== ASB8 (Ankyrin repeat and SOCS box protein 8), Homo sapiens [Q9H765] ==

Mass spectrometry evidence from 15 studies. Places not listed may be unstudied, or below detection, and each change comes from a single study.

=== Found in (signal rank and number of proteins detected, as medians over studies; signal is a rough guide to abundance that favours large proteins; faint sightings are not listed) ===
cardiac organoids: rank 810 of 6600 (1 study)
HFFF-TERT fibroblasts (Homo sapiens with human cytomegalovirus): rank 4900 of 7300 (1 study)
iPSC-derived dopaminergic neurons: rank 5700 of 8800 (1 study)
kidney tubular epithelial cells: rank 6100 of 9200 (1 study)

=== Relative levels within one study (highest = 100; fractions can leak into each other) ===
LCC2 cells 100, SK-BR-3 cells 81, MCF7 cells 71, HCC1937 cells 66, down to HCC1569 cells 51
T47D cells 100, HCC1419 cells 74, MCF7 cells 56, CAL-51 cells 53, down to SUM149PT cells 41

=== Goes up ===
8 uM Bortezomib (4 h) vs untreated, proliferative cells, in human IMR90 lung fibroblasts: 1.8x (n=4)
8 uM Bortezomib (4 h) vs untreated, senescent cells, in human IMR90 lung fibroblasts: 1.9x (n=4)
differentiation day 4 (96 h) vs proliferating myoblasts (day -1), in immortalized human KM155C25 skeletal muscle satellite cells: 1.3x (n=3)
3 nM carfilzomib (16 h) vs DMSO, in human OPM2 multiple myeloma cells: 1.4x (n=3)
12 h after enzymatic dissociation vs undissociated monolayer, in human induced pluripotent stem cell-derived retinal pigment epithelium monolayers: 1.5x (n=3)

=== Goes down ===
vaccinia virus 8 h vs 18 h mock, in human HFFF-TERT fibroblasts: 1.4x (n=3)
serum starvation (0.01% FBS, 1 day) vs complete medium, in proliferative early-passage human IMR90 lung fibroblasts: 2x (n=3)
iPSC 201B7 vs parental dermal fibroblasts, in human induced pluripotent stem cells 201B7 vs human dermal fibroblasts HDF1388 in culture: quantified only in Fibroblasts (n=3)
compound T (48 h) vs DMSO, in human LNCaP cells: 2.5x (n=3)
IFN-γ (24 h) vs no IFN-γ, both with PTP4A1 siRNA, in human NCI-H1944 lung adenocarcinoma cells: 1.4x (n=3)

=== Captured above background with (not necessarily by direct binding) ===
FLAG-STREP-Elongin-C/MYC-Elongin-B pull-down vs FLAG-STREP empty vector pull-down, in anti-FLAG/STREP affinity purifications from human HEK293T cells: quantified only in Elongin-C bait (n=3)
anti-AAK1 IP from wild-type vs AAK1 knockout cells, in anti-AAK1 immunoprecipitates from human hTERT RPE1 cells: quantified only in wild-type IP (n=4)